Title: Protein SDA1 (SDA1), Saccharomyces cerevisiae [P53313]

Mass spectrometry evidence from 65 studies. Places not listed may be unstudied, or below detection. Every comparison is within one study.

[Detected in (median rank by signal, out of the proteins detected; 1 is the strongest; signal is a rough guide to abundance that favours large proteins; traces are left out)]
- cultured cells  #1200 of 3400 (51 studies, middle half 950 to 1600)

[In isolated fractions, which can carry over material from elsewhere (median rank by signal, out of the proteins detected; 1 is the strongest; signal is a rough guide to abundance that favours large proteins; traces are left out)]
- cultured cells, ribosomes  #260 of 1900 (1 study)
- cultured cells, chromatin  #400 of 4300 (2 studies, 180 to 630)
- cultured cells, 78,000 g pellet  #330 of 2800 (1 study)
- cultured cells, insoluble fraction  #660 of 3200 (2 studies, 520 to 800)
- cultured cells, 24,000 g pellet  #820 of 3400 (1 study)
- cultured cells, crude membranes  #1000 of 3500 (1 study)

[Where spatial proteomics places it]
- nucleus  yeast cells

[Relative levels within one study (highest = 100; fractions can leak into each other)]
- fractions of cultured cells: crude membranes 100, ER membranes, Rtn1 immunoisolation 89, carbonate-washed membranes 74, whole 52
- fractions of cultured cells: 78,000 g pellet 100, 24,000 g pellet 41, cytosol 38, 1,000 g pellet 34, down to 6,000 g pellet 21

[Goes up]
- Saccharomyces cerevisiae cells; 30 min recovery vs YPE growth, wild type: 2.3× (n=3)
- Saccharomyces cerevisiae cells; 2 h recovery vs YPE growth, wild type: 3.3× (n=3)
- whole cells of Saccharomyces cerevisiae strain BY4741; oleate vs glucose as carbon source: 1.9× (n=4)

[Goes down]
- wild-type Saccharomyces cerevisiae cells grown in SCD medium; tunicamycin (4 h) vs untreated: 17× (n=4)
- wild-type Saccharomyces cerevisiae cells grown in SCD medium; tunicamycin (4 h) vs untreated, in rpn4 deletion cells: 9.1× (n=4)
- soluble fraction of Saccharomyces cerevisiae cultures; 46 °C for 10 min vs 25 °C: quantified only in 25 °C (n=3)
- BY4741 yeast cells; NatB catalytic subunit (naa20) knockout vs wild type, both in synthetic complete medium at 30 °C: 2.7× (n=4)
- Saccharomyces cerevisiae cells grown in synthetic complete glucose medium; ups1Δ vs wild type: 1.9× (n=4)
- Saccharomyces cerevisiae cells; 37 °C for 60 min vs 25 °C, Hsf1-depleted Msn2/4-deleted cells: 1.5× (n=3)
- Saccharomyces cerevisiae cells; 42 °C for 60 min vs 25 °C, Hsf1-depleted Msn2/4-deleted cells: 5.7× (n=3)
- Saccharomyces cerevisiae BY4741 cells grown in YPD; 41°C for 4 h vs 25°C, in wild-type: 1.7× (n=3)
- clarified lysate of Saccharomyces cerevisiae BY4742 cells from log-phase culture; desiccated and rehydrated soluble fraction vs total lysate: 1.6× (n=3)
- whole-cell homogenate of Saccharomyces cerevisiae (strain SSY122) cells grown in SCD medium; 8 mM DTT (2 h) vs untreated: 2.2× (n=3)
- whole-cell homogenate of Saccharomyces cerevisiae (strain SSY122) cells grown in SCD medium; 2 ug/ml tunicamycin (3 h) vs untreated: 5.1× (n=3)
- Saccharomyces cerevisiae cells; ethanol vs glucose as carbon source, wild type: 11× (n=4)
- whole-cell lysates of W303 yeast expressing V5-Pdr3; PSD1 overexpression import stress vs no stress: 1.6× (n=3)
- haploid Saccharomyces cerevisiae cells grown in SCD medium; prior heat shock vs no heat shock, 1 h glucose starvation: 1.7× (n=4)
- haploid Saccharomyces cerevisiae cells grown in SCD medium; prior heat shock vs no heat shock, 20 h glucose starvation: 2.2× (n=4)

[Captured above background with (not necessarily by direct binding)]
- anti-GFP pull-downs from rapamycin-treated Saccharomyces cerevisiae cells; eGFP-Atg8 pull-down (wild-type Ede1) vs untagged control: 24× (n=4)
- anti-GFP pull-downs from rapamycin-treated Saccharomyces cerevisiae cells; eGFP-Atg8 pull-down (Ede1 AIM mutant) vs untagged control: 26× (n=4)
- anti-GFP pull-downs from rapamycin-treated Saccharomyces cerevisiae cells; eGFP-Atg8 pull-down vs untagged control: 14× (n=4)
- anti-FLAG pull-downs from Saccharomyces cerevisiae cells; Taf2-Flag pull-down vs untagged strain: 2.8× (n=3)
- anti-Myc pull-downs from Saccharomyces cerevisiae cells; Myc-tagged wild-type Stm1 pull-down vs control pull-down: quantified only in Stm1 WT (n=3)
- anti-Myc pull-downs from Saccharomyces cerevisiae cells; Myc-tagged N-terminal deletion Stm1 pull-down vs control pull-down: quantified only in Stm1 deltaN (n=3)

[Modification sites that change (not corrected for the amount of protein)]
- S278 phosphorylation (P53313): Saccharomyces cerevisiae BY4741 cells; starvation vs exponential growth: 18× lower (n=2)
- T643 phosphorylation (P53313): Saccharomyces cerevisiae cells grown in synthetic dextrose complete medium; rapamycin for 1 h vs untreated, in npr1 deletion cells: 2.9× higher (n=3)
- T643 phosphorylation (P53313): Saccharomyces cerevisiae wild-type cells grown in synthetic dextrose complete medium; nitrogen starvation vs exponential growth, wild type: 2.9× higher (n=6)